Title: Vacuolar import and degradation protein 27 (NCU09711) in Neurospora crassa [Q7S2R5]

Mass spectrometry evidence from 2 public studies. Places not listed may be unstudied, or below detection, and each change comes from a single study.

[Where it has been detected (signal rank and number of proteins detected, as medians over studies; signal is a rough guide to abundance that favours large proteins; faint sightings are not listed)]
  conidia | rank 740 of 3600 (1 study)
  mycelium | rank 990 of 3600 (1 study)
  cultured cells | rank 1100 of 3600 (1 study)